== SUI1 domain-containing protein (PA4840) in Pseudomonas aeruginosa [Q9HUX0] ==

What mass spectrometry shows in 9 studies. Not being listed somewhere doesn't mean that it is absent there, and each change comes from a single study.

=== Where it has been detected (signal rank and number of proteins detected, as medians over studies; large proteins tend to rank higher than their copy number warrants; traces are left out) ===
* cultured cells (Pseudomonas aeruginosa with Pseudomonas phage WCHPA-P1)  no. 860 of 3400 (1 study)
* cultured cells  no. 1400 of 2600 (5 studies, 1200 to 2100)
* cultured cells (Pseudomonas aeruginosa with Pseudomonas phage phiKZ)  no. 1900 of 3000 (2 studies, 1700 to 2200)

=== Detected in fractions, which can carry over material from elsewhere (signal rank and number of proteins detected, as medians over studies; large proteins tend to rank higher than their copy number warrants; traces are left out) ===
* cultured cells, extracellular vesicles  no. 540 of 1800 (1 study)

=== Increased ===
* Pseudomonas aeruginosa PAO1 cells | 10 µM D3 vs DMSO | 1.8× (n=4)